# PF3D7_0709500 (Uncharacterized protein), Plasmodium falciparum

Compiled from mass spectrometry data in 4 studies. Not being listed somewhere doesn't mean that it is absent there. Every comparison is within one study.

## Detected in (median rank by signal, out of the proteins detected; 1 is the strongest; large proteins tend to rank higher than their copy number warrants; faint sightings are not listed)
gametocytes | rank 950 of 4300 (1 study)
asexual blood stage (Plasmodium falciparum with Homo sapiens) | rank 2000 of 5900 (1 study)
cultured cells (Plasmodium falciparum with Homo sapiens) | rank 1400 of 2600 (1 study)
cultured cells | rank 2100 of 3800 (2 studies, 2000 to 2200)

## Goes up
Plasmodium falciparum IGP2 gametocytes in cultured human red blood cells; DPL deletion vs wild type, day 9: 1.6-fold (n=4)